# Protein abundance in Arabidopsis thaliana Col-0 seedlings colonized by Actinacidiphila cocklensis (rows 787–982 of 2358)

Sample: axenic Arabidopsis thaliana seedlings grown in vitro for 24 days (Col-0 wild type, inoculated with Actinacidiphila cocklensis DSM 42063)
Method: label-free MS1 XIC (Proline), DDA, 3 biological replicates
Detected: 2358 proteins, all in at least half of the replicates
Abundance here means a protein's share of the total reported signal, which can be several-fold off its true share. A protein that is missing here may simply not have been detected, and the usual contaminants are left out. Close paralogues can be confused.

| symbol | name | share (%) |
| --- | --- | --- |
| At4g38220 | Peptidase M20/M25/M40 family protein | 0.015 |
| TIF3B1 | Eukaryotic translation initiation factor 3 subunit B | 0.015 |
| TIF3F1 | Eukaryotic translation initiation factor 3 subunit F | 0.015 |
| CLPR4 | ATP-dependent Clp protease proteolytic subunit-related protein 4, chloroplastic | 0.015 |
| GLL22 | GDSL esterase/lipase 22 | 0.015 |
| HISN8 | Histidinol dehydrogenase, chloroplastic | 0.015 |
| E1-BETA-2 | Pyruvate dehydrogenase E1 component subunit beta-3, chloroplastic | 0.015 |
| RPS10B | Small ribosomal subunit protein eS10y | 0.015 |
| At3g11930 | Adenine nucleotide alpha hydrolases-like superfamily protein | 0.015 |
| At5g06060 | Tropinone reductase homolog At5g06060 | 0.015 |
| PDIL1-2 | Protein disulfide isomerase-like 1-2 | 0.015 |
| RPL24A | Large ribosomal subunit protein eL24z | 0.015 |
| SAR1B | Small COPII coat GTPase SAR1B | 0.015 |
| At3g12390 | Nascent polypeptide-associated complex subunit alpha-like protein 1 | 0.015 |
| At1g09620 | Leucine--tRNA ligase, cytoplasmic | 0.015 |
| At2g44640 | FUNCTIONS IN: molecular_function unknown | 0.015 |
| SDR1 | (+)-neomenthol dehydrogenase | 0.015 |
| REC1 | Protein REDUCED CHLOROPLAST COVERAGE 1 | 0.015 |
| MFP1 | MAR-binding filament-like protein 1 | 0.014 |
| FKFBP | 6-phosphofructo-2-kinase/fructose-2,6-bisphosphatase | 0.014 |
| PER69 | Peroxidase 69 | 0.014 |
| AOC1 | Allene oxide cyclase 1, chloroplastic | 0.014 |
| DHAD | Dihydroxy-acid dehydratase, chloroplastic | 0.014 |
| RPS23A | Small ribosomal subunit protein uS12z | 0.014 |
| CCD1 | Carotenoid 9,10(9',10')-cleavage dioxygenase 1 | 0.014 |
| TIF3E1 | Eukaryotic translation initiation factor 3 subunit E | 0.014 |
| PNSL5 | Photosynthetic NDH subunit of lumenal location 5, chloroplastic | 0.014 |
| At3g26450 | Polyketide cyclase/dehydrase and lipid transport superfamily protein | 0.014 |
| At3g55410 | 2-oxoglutarate dehydrogenase, E1 component | 0.014 |
| RAF1.2 | Rubisco accumulation factor 1.2, chloroplastic | 0.014 |
| RPL24 | Large ribosomal subunit protein uL24c | 0.014 |
| SAR1A | Small COPII coat GTPase SAR1A | 0.014 |
| MSD1 | Superoxide dismutase [Mn] 1, mitochondrial | 0.014 |
| RPS17B | Small ribosomal subunit protein eS17y | 0.014 |
| APXT | L-ascorbate peroxidase T, chloroplastic | 0.014 |
| CGS1 | Cystathionine gamma-synthase 1, chloroplastic | 0.014 |
| RPN3A | 26S proteasome non-ATPase regulatory subunit 3 homolog A | 0.014 |
| PIP1-5 | Probable aquaporin PIP1-5 | 0.014 |
| EIF(ISO)4G1 | Eukaryotic translation initiation factor isoform 4G-1 | 0.014 |
| PAF1 | Proteasome subunit alpha type-1-A | 0.014 |
| EMB1144 | Chorismate synthase, chloroplastic | 0.014 |
| PLDALPHA2 | Phospholipase D alpha 2 | 0.014 |
| CBSX3 | CBS domain-containing protein CBSX3, mitochondrial | 0.014 |
| At3g08030 | Protein of unknown function, DUF642 | 0.014 |
| At5g14260 | Rubisco methyltransferase family protein | 0.014 |
| RPL19C | Large ribosomal subunit protein eL19y | 0.014 |
| At1g52510 | alpha/beta-Hydrolases superfamily protein | 0.014 |
| ALDH5F1 | Succinate-semialdehyde dehydrogenase, mitochondrial | 0.014 |
| RPS11C | Small ribosomal subunit protein uS17x | 0.014 |
| ELF5A-1 | Eukaryotic translation initiation factor 5A-1 | 0.014 |
| RACK1B | Small ribosomal subunit protein RACK1y | 0.014 |
| RACK1C | Small ribosomal subunit protein RACK1x | 0.014 |
| RPL27AB | Large ribosomal subunit protein uL15y | 0.014 |
| FKBP16-3 | Peptidyl-prolyl cis-trans isomerase FKBP16-3, chloroplastic | 0.014 |
| At2g21390 | Coatomer subunit alpha-2 | 0.014 |
| MLP43 | MLP-like protein 43 | 0.014 |
| SYNC1 | Asparagine--tRNA ligase, cytoplasmic 1 | 0.014 |
| NTF2B | Nuclear transport factor 2B | 0.014 |
| CYP73A5 | Trans-cinnamate 4-monooxygenase | 0.013 |
| TSB1 | Tryptophan synthase beta chain 1, chloroplastic | 0.013 |
| PDH-E1 BETA | Pyruvate dehydrogenase E1 component subunit beta-2, chloroplastic | 0.013 |
| At3g62560 | Ras-related small GTP-binding family protein | 0.013 |
| ALDH2C4 | Aldehyde dehydrogenase family 2 member C4 | 0.013 |
| RABH1B | Ras-related protein RABH1b | 0.013 |
| PEX11E | Peroxisomal membrane protein 11E | 0.013 |
| HCF173 | Protein HIGH CHLOROPHYLL FLUORESCENCE PHENOTYPE 173, chloroplastic | 0.013 |
| PEX11C | Peroxisomal membrane protein 11C | 0.013 |
| CYTC-1 | Cytochrome c-1 | 0.013 |
| SEC31B | Protein transport protein SEC31 homolog B | 0.013 |
| BGLU44 | Beta-glucosidase 44 | 0.013 |
| ACO4 | 1-aminocyclopropane-1-carboxylate oxidase 4 | 0.013 |
| CLPR1 | ATP-dependent Clp protease proteolytic subunit-related protein 1, chloroplastic | 0.013 |
| LACS4 | Long chain acyl-CoA synthetase 4 | 0.013 |
| At1g60710 | Probable aldo-keto reductase 4 | 0.013 |
| RPL27C | Large ribosomal subunit protein eL27x | 0.013 |
| DGR2 | Protein DUF642 L-GALACTONO-1,4-LACTONE-RESPONSIVE GENE 2 | 0.013 |
| OASA2 | Putative inactive cysteine synthase 2 | 0.013 |
| accD | Acetyl-coenzyme A carboxylase carboxyl transferase subunit beta, chloroplastic | 0.013 |
| CCT8 | T-complex protein 1 subunit theta | 0.013 |
| ALS | Acetolactate synthase, chloroplastic | 0.013 |
| SYNO | Asparagine--tRNA ligase, chloroplastic/mitochondrial | 0.013 |
| RABA2A | Ras-related protein RABA2a | 0.013 |
| NAP1;2 | Nucleosome assembly protein 1;2 | 0.013 |
| VHA-a2 | V-type proton ATPase subunit a2 | 0.013 |
| BXL6 | Probable beta-D-xylosidase 6 | 0.013 |
| NTR2 | Thioredoxin reductase 2 | 0.013 |
| AKR4C9 | NADPH-dependent aldo-keto reductase, chloroplastic | 0.013 |
| At3g63540 | Thylakoid lumenal 19 kDa protein, chloroplastic | 0.013 |
| At4g28440 | Uncharacterized protein At4g28440 | 0.013 |
| PBG1 | Proteasome subunit beta type-4 | 0.013 |
| At2g45300 | 3-phosphoshikimate 1-carboxyvinyltransferase, chloroplastic | 0.013 |
| PER12 | Peroxidase 12 | 0.013 |
| TIC62 | Protein TIC 62, chloroplastic | 0.013 |
| PAC1 | Proteasome subunit alpha type-4-A | 0.013 |
| RPS7A | Small ribosomal subunit protein eS7z | 0.013 |
| NLP3 | Omega-amidase, chloroplastic | 0.012 |
| PRF1 | Profilin-1 | 0.012 |
| LLP | Lectin-like protein | 0.012 |
| MLP423 | MLP-like protein 423 | 0.012 |
| UXS3 | UDP-glucuronic acid decarboxylase 3 | 0.012 |
| PP2AA1 | Serine/threonine-protein phosphatase 2A 65 kDa regulatory subunit A alpha isoform | 0.012 |
| PAF2 | Proteasome subunit alpha type-1-B | 0.012 |
| CRRSP38 | Cysteine-rich repeat secretory protein 38 | 0.012 |
| GPX7 | Putative glutathione peroxidase 7, chloroplastic | 0.012 |
| RPS24B | Small ribosomal subunit protein eS24y | 0.012 |
| IDH6 | Isocitrate dehydrogenase [NAD] catalytic subunit 6, mitochondrial | 0.012 |
| PHS1 | Alpha-glucan phosphorylase 1 | 0.012 |
| RPP2B | Large ribosomal subunit protein P2y | 0.012 |
| GGP1 | Gamma-glutamyl peptidase 1 | 0.012 |
| PHB4 | Prohibitin-4, mitochondrial | 0.012 |
| PBF1 | Proteasome subunit beta type-1 | 0.012 |
| At2g44920 | Thylakoid lumenal 15 kDa protein 1, chloroplastic | 0.012 |
| PGRL1A | PGR5-like protein 1A, chloroplastic | 0.012 |
| CLPP6 | ATP-dependent Clp protease proteolytic subunit 6, chloroplastic | 0.012 |
| SPS2 | Probable sucrose-phosphate synthase 2 | 0.012 |
| FKBP62 | Peptidyl-prolyl cis-trans isomerase FKBP62 | 0.012 |
| ndhH | NAD(P)H-quinone oxidoreductase subunit H, chloroplastic | 0.012 |
| LPA3 | Protein LPA3 | 0.012 |
| RABG3B | Ras-related protein RABG3b | 0.012 |
| TIF3H1 | Eukaryotic translation initiation factor 3 subunit H | 0.012 |
| At1g73110 | P-loop containing nucleoside triphosphate hydrolases superfamily protein | 0.012 |
| rpl20 | Large ribosomal subunit protein bL20c | 0.012 |
| At5g48220 | Aldolase-type TIM barrel family protein | 0.012 |
| ATS1 | Glycerol-3-phosphate acyltransferase, chloroplastic | 0.012 |
| PPOX1 | Protoporphyrinogen oxidase 1, chloroplastic | 0.012 |
| At5g10920 | Argininosuccinate lyase, chloroplastic | 0.012 |
| GSTU5 | Glutathione S-transferase U5 | 0.012 |
| At3g02730 | Thioredoxin F1, chloroplastic | 0.012 |
| CAD1 | Probable cinnamyl alcohol dehydrogenase 1 | 0.012 |
| At2g43590 | Endochitinase At2g43590 | 0.012 |
| VHA-D | V-type proton ATPase subunit D | 0.012 |
| RPN10 | 26S proteasome non-ATPase regulatory subunit 4 homolog | 0.012 |
| CARA | Carbamoyl phosphate synthase small chain, chloroplastic | 0.012 |
| PAE1 | Proteasome subunit alpha type-5-A | 0.012 |
| OEP161 | Outer envelope pore protein 16-1, chloroplastic | 0.012 |
| At5g10160 | Thioesterase superfamily protein | 0.012 |
| PSAT1 | Phosphoserine aminotransferase 1, chloroplastic | 0.012 |
| PBB1 | Proteasome subunit beta type-7-A | 0.012 |
| OST48 | Dolichyl-diphosphooligosaccharide--protein glycosyltransferase 48 kDa subunit | 0.012 |
| HXK1 | Hexokinase-1 | 0.012 |
| ARGAH2 | Arginase 2, chloroplastic/mitochondrial | 0.012 |
| ACCT2 | Acetyl-CoA acetyltransferase 2 | 0.012 |
| At5g13030 | unknown protein | 0.012 |
| PAB4 | Polyadenylate-binding protein 4 | 0.012 |
| THRRS | Threonine--tRNA ligase, mitochondrial 1 | 0.012 |
| ACX1 | Peroxisomal acyl-coenzyme A oxidase 1 | 0.012 |
| At4g30620 | Nucleoid-associated protein At4g30620, chloroplastic | 0.012 |
| PPD1 | PsbP domain-containing protein 1, chloroplastic | 0.012 |
| At4g22670 | FAM10 family protein At4g22670 | 0.012 |
| XTH4 | Xyloglucan endotransglucosylase/hydrolase protein 4 | 0.012 |
| At5g20950 | Glycosyl hydrolase family protein | 0.012 |
| At2g22230 | Thioesterase superfamily protein | 0.011 |
| At1g04170 | eukaryotic translation initiation factor 2 gamma subunit | 0.011 |
| At3g49470 | Nascent polypeptide-associated complex subunit alpha-like protein 2 | 0.011 |
| PER22 | Peroxidase 22 | 0.011 |
| At3g59780 | Rhodanese/Cell cycle control phosphatase superfamily protein | 0.011 |
| At5g53540 | P-loop containing nucleoside triphosphate hydrolases superfamily protein | 0.011 |
| At5g11420 | BIIDXI-like protein At5g11420 | 0.011 |
| PAE2 | Proteasome subunit alpha type-5-B | 0.011 |
| ALDH6B2 | Methylmalonate-semialdehyde dehydrogenase [acylating], mitochondrial | 0.011 |
| ABCG36 | ABC transporter G family member 36 | 0.011 |
| ISPF | 2-C-methyl-D-erythritol 2,4-cyclodiphosphate synthase, chloroplastic | 0.011 |
| E1 ALPHA | Pyruvate dehydrogenase E1 component subunit alpha-1, mitochondrial | 0.011 |
| RPL32B | Large ribosomal subunit protein eL32y | 0.011 |
| MPPalpha2 | Probable mitochondrial-processing peptidase subunit alpha-2, chloroplastic/mitochondrial | 0.011 |
| ZDS1 | Zeta-carotene desaturase, chloroplastic/chromoplastic | 0.011 |
| TIP2-1 | Aquaporin TIP2-1 | 0.011 |
| SBT1.7 | Subtilisin-like protease SBT1.7 | 0.011 |
| At2g30620 | Histone H1.2 | 0.011 |
| At4g21580 | oxidoreductase, zinc-binding dehydrogenase family protein | 0.011 |
| At5g51830 | Probable fructokinase-7 | 0.011 |
| MLP329 | MLP-like protein 329 | 0.011 |
| GSTU17 | Glutathione S-transferase U17 | 0.011 |
| PBB2 | Proteasome subunit beta type-7-B | 0.011 |
| UGT75D1 | UDP-glycosyltransferase 75D1 | 0.011 |
| rps19 | Small ribosomal subunit protein uS19c | 0.011 |
| At4g10480 | Nascent polypeptide-associated complex subunit alpha-like protein 4 | 0.011 |
| PAB2 | Polyadenylate-binding protein 2 | 0.011 |
| RPN2A | 26S proteasome non-ATPase regulatory subunit 1 homolog A | 0.011 |
| AHA11 | ATPase 11, plasma membrane-type | 0.011 |
| At5g43830 | Aluminium induced protein with YGL and LRDR motifs | 0.011 |
| RABA1A | Ras-related protein RABA1a | 0.011 |
| ChlADR2 | NADPH-dependent aldehyde reductase 2, chloroplastic | 0.011 |
| BFRUCT4 | Acid beta-fructofuranosidase 4, vacuolar | 0.011 |
| FKBP16-4 | Peptidyl-prolyl cis-trans isomerase FKBP16-4, chloroplastic | 0.011 |
| IDH1 | Isocitrate dehydrogenase [NAD] regulatory subunit 1, mitochondrial | 0.011 |
| GDPDL1 | Glycerophosphodiester phosphodiesterase GDPDL1 | 0.011 |
| At3g61870 | unknown protein | 0.011 |
| At2g29340 | Tropinone reductase homolog At2g29340 | 0.011 |
| IBI1 | Aspartate--tRNA ligase 2, cytoplasmic | 0.011 |
| NDC1 | Alternative NAD(P)H-ubiquinone oxidoreductase C1, chloroplastic/mitochondrial | 0.011 |
| PFP-ALPHA1 | Pyrophosphate--fructose 6-phosphate 1-phosphotransferase subunit alpha 1 | 0.011 |
| At3g23600 | alpha/beta-Hydrolases superfamily protein | 0.011 |
| RPN2 | Dolichyl-diphosphooligosaccharide--protein glycosyltransferase subunit 2 | 0.011 |
| BCAT3 | Branched-chain-amino-acid aminotransferase 3, chloroplastic | 0.01 |
| AIR12 | Auxin-induced in root cultures protein 12 | 0.01 |